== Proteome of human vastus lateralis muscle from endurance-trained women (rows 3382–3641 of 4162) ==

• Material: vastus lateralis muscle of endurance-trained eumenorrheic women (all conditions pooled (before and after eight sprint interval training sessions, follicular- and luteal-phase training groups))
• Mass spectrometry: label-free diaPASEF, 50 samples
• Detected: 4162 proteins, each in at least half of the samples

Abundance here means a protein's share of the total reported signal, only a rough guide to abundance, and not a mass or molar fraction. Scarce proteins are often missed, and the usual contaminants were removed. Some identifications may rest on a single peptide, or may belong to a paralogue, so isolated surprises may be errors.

rank,gene_name,accession,abundance (ppm),seen_in
3382,HEATR3,Q7Z4Q2,7.7,49/50
3383,GNPAT,O15228,7.7,50/50
3384,GLRX2,Q9NS18,7.6,50/50
3385,ERBIN,Q96RT1,7.6,50/50
3386,CMAS,Q8NFW8,7.6,50/50
3387,CORO1A,P31146,7.6,50/50
3388,CYRIA,Q9H0Q0,7.6,50/50
3389,SEC62,Q99442,7.6,41/50
3390,TIGAR,Q9NQ88,7.6,50/50
3391,KALRN,O60229,7.6,50/50
3392,GATC,O43716,7.6,50/50
3393,RAB8A,P61006,7.6,49/50
3394,TMCC1,O94876,7.6,46/50
3395,DGAT1,O75907,7.6,50/50
3396,FN3KRP,Q9HA64,7.6,50/50
3397,SEC63,Q9UGP8,7.6,50/50
3398,PSME4,Q14997,7.6,50/50
3399,RAB1A,P62820,7.6,50/50
3400,DYNLT1,P63172,7.6,50/50
3401,TAMM41,Q96BW9,7.5,50/50
3402,CBX1,P83916,7.5,50/50
3403,RBM17,Q96I25,7.5,48/50
3404,SMDT1,Q9H4I9,7.5,49/50
3405,ILKAP,Q9H0C8,7.5,50/50
3406,CRYZL1,O95825,7.5,48/50
3407,FKBP8,Q14318,7.5,50/50
3408,SAE1,Q9UBE0,7.5,50/50
3409,TRIM32,Q13049,7.5,50/50
3410,SMAD3,P84022,7.5,49/50
3411,GBP1,P32455,7.5,50/50
3412,SART3,Q15020,7.5,50/50
3413,SZRD1,Q7Z422,7.5,50/50
3414,SUPT16H,Q9Y5B9,7.5,50/50
3415,ABI1,Q8IZP0,7.5,50/50
3416,RDH11,Q8TC12,7.4,50/50
3417,MAN2A2,P49641,7.4,45/50
3418,TNPO2,O14787,7.4,50/50
3419,CDK5,Q00535,7.4,50/50
3420,NAA20,P61599,7.4,44/50
3421,ATP6AP1,Q15904,7.4,50/50
3422,LAGE3,Q14657,7.4,45/50
3423,DYM,Q7RTS9,7.4,50/50
3424,GTPBP10,A4D1E9,7.4,50/50
3425,OSGEPL1,Q9H4B0,7.4,43/50
3426,PPP2R5C,Q13362,7.4,50/50
3427,DCTN5,Q9BTE1,7.4,50/50
3428,IPO4,Q8TEX9,7.4,50/50
3429,WASF2,Q9Y6W5,7.3,46/50
3430,COX16,Q9P0S2,7.3,50/50
3431,RRM1,P23921,7.3,50/50
3432,DNASE1L1,P49184,7.3,50/50
3433,FDX1,P10109,7.3,48/50
3434,B2M,P61769,7.3,50/50
3435,TBC1D15,Q8TC07,7.3,50/50
3436,OXR1,Q8N573,7.3,50/50
3437,ARL15,Q9NXU5,7.3,46/50
3438,LSM14B,Q9BX40,7.3,50/50
3439,GFER,P55789,7.3,50/50
3440,NCALD,P61601,7.3,42/50
3441,HDGFL2,Q7Z4V5,7.2,50/50
3442,PACS2,Q86VP3,7.2,50/50
3443,MUCL1,Q96DR8,7.2,25/50
3444,KLHL30,Q0D2K2,7.2,50/50
3445,COL5A2,P05997,7.2,42/50
3446,GNPNAT1,Q96EK6,7.2,50/50
3447,CORO1B,Q9BR76,7.2,50/50
3448,PTPRM,P28827,7.2,50/50
3449,PRPF4,O43172,7.2,50/50
3450,RBFOX2/RBFOX1,O43251,7.2,50/50
3451,AAMP,Q13685,7.2,50/50
3452,ATP6V0D1,P61421,7.2,46/50
3453,IPO13,O94829,7.2,50/50
3454,SLC66A2,Q8N2U9,7.1,50/50
3455,SLC2A5,P22732,7.1,46/50
3456,GSDME,O60443,7.1,50/50
3457,GATM,P50440,7.1,50/50
3458,CYP2J2,P51589,7.1,47/50
3459,ZMPSTE24,O75844,7.1,50/50
3460,WASHC2A,Q641Q2,7.1,50/50
3461,SERINC3,Q13530,7.1,37/50
3462,HAT1,O14929,7.1,47/50
3463,ARPC5,O15511,7.1,50/50
3464,SYAP1,Q96A49,7.1,48/50
3465,CCDC50,Q8IVM0,7.1,49/50
3466,MFSD10,Q14728,7,46/50
3467,ABLIM3,O94929,7,50/50
3468,NIPSNAP1,Q9BPW8,7,50/50
3469,PRRC1,Q96M27,7,50/50
3470,ITGAV,P06756,7,50/50
3471,PATJ,Q8NI35,7,46/50
3472,CSNK2A2,P19784,7,36/50
3473,TLR3,O15455,7,50/50
3474,PTRH2,Q9Y3E5,7,50/50
3475,G3BP2,Q9UN86,6.9,50/50
3476,STK38L,Q9Y2H1,6.9,50/50
3477,EFEMP1,Q12805,6.9,50/50
3478,AGTRAP,Q6RW13,6.9,48/50
3479,GLS,O94925,6.9,50/50
3480,DPH2,Q9BQC3,6.9,49/50
3481,ADA,P00813,6.9,50/50
3482,RANBP9,Q96S59,6.9,49/50
3483,PPP2R1B,P30154,6.9,49/50
3484,POLR1C,O15160,6.9,50/50
3485,PUS1,Q9Y606,6.8,50/50
3486,NUB1,Q9Y5A7,6.8,50/50
3487,ACOT11,Q8WXI4,6.8,50/50
3488,OVCA2,Q8WZ82,6.8,41/50
3489,EXOC6B,Q9Y2D4,6.8,50/50
3490,KRTCAP2,Q8N6L1,6.8,50/50
3491,NUP133,Q8WUM0,6.8,50/50
3492,SEL1L,Q9UBV2,6.8,50/50
3493,RNF31,Q96EP0,6.8,47/50
3494,SCARB2,Q14108,6.8,50/50
3495,GIMAP8,Q8ND71,6.8,50/50
3496,WIPF3,A6NGB9,6.8,50/50
3497,MTHFR,P42898,6.8,50/50
3498,EPM2AIP1,Q7L775,6.8,50/50
3499,IGKV3D-20,A0A0C4DH25,6.8,38/50
3500,NUDT5,Q9UKK9,6.7,50/50
3501,CES1,P23141,6.7,50/50
3502,CLPTM1,O96005,6.7,50/50
3503,RMC1,Q96DM3,6.7,50/50
3504,C8G,P07360,6.7,48/50
3505,SVIP,Q8NHG7,6.7,37/50
3506,DVL1/DVL1P1,O14640,6.7,50/50
3507,COPS7B,Q9H9Q2,6.7,50/50
3508,ANKRD1,Q15327,6.7,47/50
3509,RASIP1,Q5U651,6.7,50/50
3510,HMGB3,O15347,6.7,37/50
3511,EXOC7,Q9UPT5,6.7,50/50
3512,NEGR1,Q7Z3B1,6.7,49/50
3513,ZBTB16,Q05516,6.7,44/50
3514,ARIH1,Q9Y4X5,6.7,50/50
3515,C12orf57,Q99622,6.7,50/50
3516,PARVA,Q9NVD7,6.7,50/50
3517,TRNT1,Q96Q11,6.7,50/50
3518,PLXNA1,Q9UIW2,6.6,50/50
3519,TMEM242,Q9NWH2,6.6,36/50
3520,DUSP23,Q9BVJ7,6.6,45/50
3521,IGFALS,P35858,6.6,50/50
3522,SRRT,Q9BXP5,6.6,50/50
3523,AQP4,P55087,6.6,50/50
3524,PPP1R14C,Q8TAE6,6.6,50/50
3525,ASB16,Q96NS5,6.6,50/50
3526,ADAM10,O14672,6.6,41/50
3527,TBL1XR1,Q9BZK7,6.6,50/50
3528,PRCP,P42785,6.5,49/50
3529,NXF1,Q9UBU9,6.5,48/50
3530,NHERF1,O14745,6.5,50/50
3531,BACC1,Q8IXM2,6.5,50/50
3532,TM9SF3,Q9HD45,6.5,45/50
3533,AARS2,Q5JTZ9,6.5,50/50
3534,STRIP2,Q9ULQ0,6.5,50/50
3535,MRE11,P49959,6.5,50/50
3536,KSR1,Q8IVT5,6.5,49/50
3537,DCPS,Q96C86,6.5,50/50
3538,TOR1AIP2,Q8NFQ8,6.5,50/50
3539,HDHD3,Q9BSH5,6.5,48/50
3540,COL14A1,Q05707,6.5,49/50
3541,DNAJC30,Q96LL9,6.5,50/50
3542,PRPF40A,O75400,6.5,50/50
3543,RGL2,O15211,6.5,50/50
3544,BCL2,P10415,6.4,49/50
3545,ACBD3,Q9H3P7,6.4,50/50
3546,PXN,P49023,6.4,50/50
3547,LIMD1,Q9UGP4,6.4,50/50
3548,CERT1,Q9Y5P4,6.4,50/50
3549,AAAS,Q9NRG9,6.4,46/50
3550,PXMP2,Q9NR77,6.4,50/50
3551,GFM2,Q969S9,6.4,50/50
3552,MEF2A/MEF2C/MEF2D,Q02078,6.4,47/50
3553,WDR82,Q6UXN9,6.4,50/50
3554,ATP13A1,Q9HD20,6.4,50/50
3555,IK,Q13123,6.4,49/50
3556,HEXD,Q8WVB3,6.4,50/50
3557,COMMD2,Q86X83,6.4,43/50
3558,ASPSCR1,Q9BZE9,6.4,50/50
3559,EPPK1,P58107,6.4,43/50
3560,BUD31,P41223,6.4,46/50
3561,BCLAF1,Q9NYF8,6.4,50/50
3562,SUGCT,Q9HAC7,6.4,50/50
3563,CLEC14A,Q86T13,6.4,39/50
3564,RPA2,P15927,6.4,50/50
3565,PRKAR2B,P31323,6.4,50/50
3566,RPAP1,Q9BWH6,6.3,50/50
3567,BLTP3A,Q6BDS2,6.3,43/50
3568,USP28,Q96RU2,6.3,50/50
3569,ALDH16A1,Q8IZ83,6.3,49/50
3570,AP2A2,O94973,6.3,50/50
3571,VPS51,Q9UID3,6.3,50/50
3572,CGN,Q9P2M7,6.3,40/50
3573,CDIP1,Q9H305,6.3,36/50
3574,PVR,P15151,6.3,35/50
3575,POLR2G,P62487,6.3,50/50
3576,POPDC1,Q8NE79,6.3,47/50
3577,THG1L,Q9NWX6,6.2,40/50
3578,GIT2,Q14161,6.2,50/50
3579,C4B,P0C0L5,6.2,49/50
3580,KIAA2013,Q8IYS2,6.2,48/50
3581,GANC,Q8TET4,6.2,40/50
3582,FHIP1A,Q05DH4,6.2,50/50
3583,DDX19B,Q9UMR2,6.2,50/50
3584,CFD,P00746,6.2,50/50
3585,ATL3,Q6DD88,6.2,50/50
3586,CDS2,O95674,6.2,50/50
3587,RPUSD3,Q6P087,6.2,50/50
3588,AVEN,Q9NQS1,6.2,50/50
3589,FKBP7,Q9Y680,6.2,50/50
3590,DOK7,Q18PE1,6.2,47/50
3591,ABCC1,P33527,6.2,50/50
3592,CPQ,Q9Y646,6.2,50/50
3593,ARFGAP2,Q8N6H7,6.1,50/50
3594,TGFB1I1,O43294,6.1,50/50
3595,CD99L2,Q8TCZ2,6.1,49/50
3596,CTNNB1,P35222,6.1,50/50
3597,DBN1,Q16643,6.1,50/50
3598,RAB6D/RAB6C,Q53S08,6.1,49/50
3599,NUDT12,Q9BQG2,6.1,50/50
3600,EXOC3,O60645,6.1,50/50
3601,ENY2,Q9NPA8,6.1,27/50
3602,EEF2K,O00418,6.1,48/50
3603,PCOLCE,Q15113,6.1,46/50
3604,BOLA3,Q53S33,6.1,50/50
3605,FPGS,Q05932,6.1,40/50
3606,CCDC25,Q86WR0,6.1,43/50
3607,CCNY,Q8ND76,6.1,49/50
3608,SNCG,O76070,6.1,50/50
3609,MCM3,P25205,6.1,50/50
3610,MX1,P20591,6.1,38/50
3611,FLAD1,Q8NFF5,6.1,50/50
3612,MTREX,P42285,6.1,50/50
3613,NUMA1,Q14980,6.1,50/50
3614,LIPT1,Q9Y234,6.1,49/50
3615,HPF1,Q9NWY4,6,42/50
3616,GNAI3,P08754,6,48/50
3617,MTMR9,Q96QG7,6,50/50
3618,STX17,P56962,6,45/50
3619,MSRA,Q9UJ68,6,50/50
3620,SNRPD2,P62316,6,50/50
3621,CNOT1,A5YKK6,6,50/50
3622,DDX21,Q9NR30,6,50/50
3623,DCAF1,Q9Y4B6,6,50/50
3624,MSMO1,Q15800,6,50/50
3625,NOA1,Q8NC60,6,50/50
3626,DFFA,O00273,6,50/50
3627,ZG16B,Q96DA0,6,50/50
3628,SACS,Q9NZJ4,6,50/50
3629,PCDH1,Q08174,6,50/50
3630,YTHDC2,Q9H6S0,6,44/50
3631,NHLRC1,Q6VVB1,6,50/50
3632,RSF1,Q96T23,6,42/50
3633,HEMK2,Q9Y5N5,6,49/50
3634,PPOX,P50336,5.9,50/50
3635,PGLYRP2,Q96PD5,5.9,49/50
3636,SLC25A26,Q70HW3,5.9,40/50
3637,ACSL4,O60488,5.9,50/50
3638,MRPL42,Q9Y6G3,5.9,50/50
3639,EPN2,O95208,5.9,50/50
3640,LSMEM1,Q8N8F7,5.9,48/50
3641,PABPC1L,Q4VXU2,5.9,32/50